ERC1-TurboID proximity labeling in Arabidopsis thaliana atg7-2 seedlings compared with free TurboID

ERC1 proteins gather with ATG8 in membraneless condensates before autophagosomes form. ERC1 was fused to the biotin ligase TurboID and expressed in the atg7-2 mutant, which lacks the E1-like enzyme needed to attach ATG8 to membranes. Five-day-old seedlings were given biotin for one hour so that proteins near the fusion became biotinylated. Biotinylated proteins were then captured on streptavidin beads and compared with captures from seedlings expressing TurboID alone.

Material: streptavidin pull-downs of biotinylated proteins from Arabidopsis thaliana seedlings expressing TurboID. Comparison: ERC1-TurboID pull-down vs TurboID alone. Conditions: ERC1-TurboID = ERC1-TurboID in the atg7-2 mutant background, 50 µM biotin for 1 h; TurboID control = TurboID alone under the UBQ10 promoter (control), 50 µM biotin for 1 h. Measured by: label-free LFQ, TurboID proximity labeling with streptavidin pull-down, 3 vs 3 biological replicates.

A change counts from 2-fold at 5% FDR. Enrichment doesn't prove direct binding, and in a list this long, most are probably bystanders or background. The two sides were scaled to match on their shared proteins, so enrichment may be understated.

Of 1058 proteins tested, 174 were enriched.

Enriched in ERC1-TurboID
  At4g02880 – unknown protein [41000-fold]
  NBR1 – Protein NBR1 homolog [720-fold]
  MDAR5 – Monodehydroascorbate reductase, chloroplastic/mitochondrial [47-fold]
  TPP2 – Tripeptidyl-peptidase 2 [23-fold]
  AUL1 – Auxilin-like protein 1 [23-fold]
  DRP1B – Phragmoplastin DRP1B [11-fold]
  RLM3 – Disease resistance protein RLM3 [10-fold]
  At1g16520 – unknown protein [8.5-fold]
  CKL2 – Casein kinase 1-like protein 2 [8-fold]
  rpoC2 – DNA-directed RNA polymerase subunit beta'' [7.7-fold]
  SH3P2 – SH3 domain-containing protein 2 [7.3-fold]
  DRP1E – Phragmoplastin DRP1E [7-fold]
  RPL9 – Large ribosomal subunit protein bL9c [6.8-fold]
  rps18 – Small ribosomal subunit protein bS18c [6.7-fold]
  RPL15 – Large ribosomal subunit protein uL15c [6.4-fold]
  AUXI1 – Auxilin-related protein 1 [6.3-fold]
  RPL36C – Large ribosomal subunit protein eL36x [5.9-fold]
  At4g12770 – Auxilin-related protein 2 [5.8-fold]
  DRP2A – Dynamin-2A [5.8-fold]
  FH7 – Formin-like protein 7 [5.7-fold]
  DRP1A – Phragmoplastin DRP1A [5.7-fold]
  RPL27 – Large ribosomal subunit protein bL27c [5.3-fold]
  DRP2B – Dynamin-2B [5.2-fold]
  PTAC10 – Protein PLASTID TRANSCRIPTIONALLY ACTIVE 10 [5.2-fold]
  MOR1 – Protein MOR1 [5.1-fold]
  At3g60660 – SKA complex subunit 1 homolog [5-fold]
  NTF2 – Nuclear transport factor 2 [4.8-fold]
  rps4 – Small ribosomal subunit protein uS4c [4.6-fold]
  AGD3 – ADP-ribosylation factor GTPase-activating protein AGD3 [4.5-fold]
  rps19 – Small ribosomal subunit protein uS19c [4.3-fold]
  rpl22 – Large ribosomal subunit protein uL22c [4.3-fold]
  CAC2 – Biotin carboxylase, chloroplastic [4.3-fold]
  PSAG – Photosystem I reaction center subunit V, chloroplastic [4.2-fold]
  CFBP1 – Fructose-1,6-bisphosphatase 1, chloroplastic [4.2-fold]
  RPL35 – Large ribosomal subunit protein bL35c [4.1-fold]
  RPL35B/RPL35D – Large ribosomal subunit protein uL29y [4.1-fold]
  RPL19B – Large ribosomal subunit protein eL19z [4-fold]
  DRP1C – Phragmoplastin DRP1C [4-fold]
  rpl16 – Large ribosomal subunit protein uL16c [3.8-fold]
  rpoC1 – DNA-directed RNA polymerase subunit beta' [3.7-fold]
  RPS13 – Small ribosomal subunit protein uS13c [3.7-fold]
  GLO1 – Glycolate oxidase 1 [3.6-fold]
  RPL32B – Large ribosomal subunit protein eL32y [3.6-fold]
  RPS17C/RPS17B/RPS17D/… – Small ribosomal subunit protein eS17x [3.6-fold]
  ATG6 – Beclin-1-like protein [3.6-fold]
  rps11 – Small ribosomal subunit protein uS11c [3.6-fold]
  HIR3 – Hypersensitive-induced response protein 3 [3.6-fold]
  PTAC16 – Protein PLASTID TRANSCRIPTIONALLY ACTIVE 16, chloroplastic [3.6-fold]
  RBCS-1A – Ribulose bisphosphate carboxylase small subunit 1A, chloroplastic [3.5-fold]
  rps14 – Small ribosomal subunit protein uS14c [3.5-fold]
  RD21A – Cysteine proteinase RD21A [3.5-fold]
  RPL19A – Large ribosomal subunit protein eL19x [3.4-fold]
  LHCA3 – Photosystem I chlorophyll a/b-binding protein 3-1, chloroplastic [3.4-fold]
  VPS53 – Vacuolar protein sorting-associated protein 53 A [3.3-fold]
  RPL19C – Large ribosomal subunit protein eL19y [3.3-fold]
  At4g08540 – DNA-directed RNA polymerase II protein [3.3-fold]
  GAPA1 – Glyceraldehyde-3-phosphate dehydrogenase GAPA1, chloroplastic [3.3-fold]
  rpoA – DNA-directed RNA polymerase subunit alpha [3.3-fold]
  rpoB – DNA-directed RNA polymerase subunit beta [3.2-fold]
  CKL1 – Casein kinase 1-like protein 1 [3.2-fold]
  RPS17 – Small ribosomal subunit protein uS17c [3.2-fold]
  PSBR – Photosystem II 10 kDa polypeptide, chloroplastic [3.2-fold]
  SMG7 – Nonsense-mediated mRNA decay factor SMG7 [3.1-fold]
  RPL13B – Large ribosomal subunit protein eL13z [3.1-fold]
  CIPK24 – CBL-interacting serine/threonine-protein kinase 24 [3.1-fold]
  RPL32A – Large ribosomal subunit protein eL32z [3.1-fold]
  AT1G05250.1 – Peroxidase superfamily protein [3.1-fold]
  RPL18B – Large ribosomal subunit protein eL18y [3.1-fold]
  AT3G14172 – FUNCTIONS IN: molecular_function unknown [3.1-fold]
  rpl2-A – Large ribosomal subunit protein uL2cz/uL2cy [3.1-fold]
  RPS24B – Small ribosomal subunit protein eS24y [3.1-fold]
  ATPC1 – ATP synthase gamma chain 1, chloroplastic [3-fold]
  At5g13260 – unknown protein [3-fold]
  VPS34 – Phosphatidylinositol 3-kinase VPS34 [3-fold]
  RPL15B/RPL15A – Large ribosomal subunit protein eL15y [3-fold]
  RPL18C – Large ribosomal subunit protein eL18x [2.9-fold]
  LHCA4 – Chlorophyll a-b binding protein 4, chloroplastic [2.9-fold]
  VPS15 – Serine/threonine-protein kinase VPS15 [2.9-fold]
  RPS26C/RPS26B – Small ribosomal subunit protein eS26x [2.9-fold]
  RPS6B – Small ribosomal subunit protein eS6y [2.9-fold]
  LHCA2 – Photosystem I chlorophyll a/b-binding protein 2, chloroplastic [2.8-fold]
  MPC4 – Mitochondrial pyruvate carrier 4 [2.8-fold]
  RPS6A – Small ribosomal subunit protein eS6z [2.8-fold]
  IP5P15 – Type II inositol polyphosphate 5-phosphatase 15 [2.8-fold]
  GAPB – Glyceraldehyde-3-phosphate dehydrogenase GAPB, chloroplastic [2.8-fold]
  FIB2 – rRNA 2'-O-methyltransferase fibrillarin 2 [2.8-fold]
  CSP41B – Chloroplast stem-loop binding protein of 41 kDa b, chloroplastic [2.8-fold]
  At1g60070 – AP-1 complex subunit gamma-2 [2.7-fold]
  ARP2 – Large ribosomal subunit protein uL3y [2.7-fold]
  RBCS-2B/RBCS-3B – Ribulose bisphosphate carboxylase small subunit 2B, chloroplastic [2.7-fold]
  RPS8A – Small ribosomal subunit protein eS8z [2.7-fold]
  At1g50920 – Nucleolar GTP-binding protein 1 [2.6-fold]
  GLO2 – Glycolate oxidase 2 [2.6-fold]
  rbcL – Ribulose bisphosphate carboxylase large chain [2.6-fold]
  RPS7C – Small ribosomal subunit protein eS7x [2.6-fold]
  RPL35AB – Large ribosomal subunit protein eL33z [2.6-fold]
  At1g17220 – Translation initiation factor IF-2, chloroplastic [2.5-fold]
  CAS – Calcium sensing receptor, chloroplastic [2.5-fold]
  RPL28C – Large ribosomal subunit protein eL28y [2.5-fold]
  RPL3A – Large ribosomal subunit protein uL3c [2.5-fold]
  RPL38A – Large ribosomal subunit protein eL38z/eL38y [2.5-fold]
  RPL27AC – Large ribosomal subunit protein uL15x [2.5-fold]
  RPL13D – Large ribosomal subunit protein eL13x [2.5-fold]
  KTN80.2 – Katanin p80 WD40 repeat-containing subunit B1 homolog KTN80.2 [2.5-fold]
  RPL8C – Large ribosomal subunit protein uL2x [2.5-fold]
  RPS24A – Small ribosomal subunit protein eS24z [2.5-fold]
  At1g71500 – Rieske (2Fe-2S) domain-containing protein [2.4-fold]
  RPL7AB – Large ribosomal subunit protein eL8y [2.4-fold]
  BGLU44 – Beta-glucosidase 44 [2.4-fold]
  GDCST – Aminomethyltransferase, mitochondrial [2.4-fold]
  At5g04600 – RNA-binding (RRM/RBD/RNP motifs) family protein [2.4-fold]
  RPL6B/RPL6C – Large ribosomal subunit protein eL6y [2.4-fold]
  RPL35AD/RPL35AC/RPL35AA – Large ribosomal subunit protein eL33x [2.4-fold]
  atpA – ATP synthase subunit alpha, chloroplastic [2.4-fold]
  FLN2 – Fructokinase-like 2, chloroplastic [2.4-fold]
  IBI1 – Aspartate--tRNA ligase 2, cytoplasmic [2.4-fold]
  atpE – ATP synthase epsilon chain, chloroplastic [2.3-fold]
  HIT4 – Protein HEAT INTOLERANT 4 [2.3-fold]
  RPS23B/RPS23A – Small ribosomal subunit protein uS12y [2.3-fold]
  At1g07660 – Histone H4 [2.3-fold]
  RABB1C – Ras-related protein RABB1c [2.3-fold]
  HCF136 – Photosystem II stability/assembly factor HCF136, chloroplastic [2.3-fold]
  RPS4A/RPS4B – Small ribosomal subunit protein eS4z [2.3-fold]
  At1g36990 – unknown protein [2.3-fold]
  OEP24B – Outer envelope pore protein 24B, chloroplastic [2.3-fold]
  psbC – Photosystem II CP43 reaction center protein [2.3-fold]
  RPL4A – Large ribosomal subunit protein uL4z [2.3-fold]
  RPL6 – Large ribosomal subunit protein uL6c [2.3-fold]
  CHLP – Geranylgeranyl diphosphate reductase, chloroplastic [2.3-fold]
  RPS13A/RPS13B – Small ribosomal subunit protein uS15z [2.3-fold]
  RPL18AB – Large ribosomal subunit protein eL20y [2.2-fold]
  ARP1 – Large ribosomal subunit protein uL3z [2.2-fold]
  LHCA1 – Chlorophyll a-b binding protein 6, chloroplastic [2.2-fold]
  RPS16C/RPS16B – Small ribosomal subunit protein uS9x [2.2-fold]
  RPL13AA – Large ribosomal subunit protein uL13z [2.2-fold]
  BAG7 – BAG family molecular chaperone regulator 7 [2.2-fold]
  NCBP – Eukaryotic translation initiation factor NCBP [2.2-fold]
  DIM – Delta(24)-sterol reductase [2.2-fold]
  RPL8A – Large ribosomal subunit protein uL2z [2.2-fold]
  RPL34B – Large ribosomal subunit protein eL34y [2.2-fold]
  ECR – Very-long-chain enoyl-CoA reductase [2.1-fold]
  RPL6A – Large ribosomal subunit protein eL6z [2.1-fold]
  RPL13AB – Large ribosomal subunit protein uL13y [2.1-fold]
  RPS27AB – Ubiquitin-ribosomal protein eS31y fusion protein [2.1-fold]
  SWC4 – SWR1-complex protein 4 [2.1-fold]
  RPL18AC – Large ribosomal subunit protein eL20x [2.1-fold]
  RPS7A – Small ribosomal subunit protein eS7z [2.1-fold]
  RPS3AA – Small ribosomal subunit protein eS1z [2.1-fold]
  RPL28A – Large ribosomal subunit protein eL28z [2-fold]
  RPL9D – Large ribosomal subunit protein uL6x [2-fold]
  psbA – Photosystem II protein D1 [2-fold]
  SH3P1 – SH3 domain-containing protein 1 [2-fold]
  rps8 – Small ribosomal subunit protein uS8c [2-fold]

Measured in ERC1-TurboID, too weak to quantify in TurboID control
  At4g31540 – exocyst subunit exo70 family protein G1 [3/3 replicates]
  At2g27140 – HSP20-like chaperones superfamily protein [3/3 replicates]
  AT1G03290 – unknown protein [3/3 replicates]
  SYNC2 – Asparagine--tRNA ligase, cytoplasmic 2 [3/3 replicates]
  FIP2 – FH protein interacting protein FIP2 [3/3 replicates]
  At5g20970 – HSP20-like chaperones superfamily protein [3/3 replicates]
  RPL22B – Large ribosomal subunit protein eL22z [3/3 replicates]
  rpl20 – Large ribosomal subunit protein bL20c [3/3 replicates]
  rps2 – Small ribosomal subunit protein uS2c [3/3 replicates]
  atpF – ATP synthase subunit b, chloroplastic [3/3 replicates]
  POB1 – BTB/POZ domain-containing protein POB1 [3/3 replicates]
  rps15 – Small ribosomal subunit protein uS15c [3/3 replicates]
  PTAC12 – Protein PLASTID TRANSCRIPTIONALLY ACTIVE 12, chloroplastic [3/3 replicates]
  CKL10 – Casein kinase 1-like protein 10 [3/3 replicates]
  At5g54540 – Uncharacterized protein [3/3 replicates]
  RTM2 – Protein RESTRICTED TEV MOVEMENT 2 [3/3 replicates]
  HSP90-7 – Endoplasmin homolog [3/3 replicates]
  CTN – Splicing factor Cactin [3/3 replicates]
  ATG8E/ATG8F/ATG8A – Autophagy-related protein 8e [3/3 replicates]
  FLN1 – Fructokinase-like 1, chloroplastic [3/3 replicates]
  ATPD – ATP synthase subunit delta, chloroplastic [3/3 replicates]

The autophagy receptor NBR1 is strongly enriched, and ATG8e is detected only with the ERC1 fusion. SH3P2 and several membrane-remodelling proteins, such as dynamin-related proteins (DRP1A, DRP1B, DRP1E, DRP2A, DRP2B) and auxilin-like proteins, are also enriched. Several chloroplast ribosomal and plastid transcription proteins are also modestly enriched, which may reflect nonspecific capture. The free TurboID control is not described as being in the atg7-2 background, so the comparison differs in genotype as well as bait.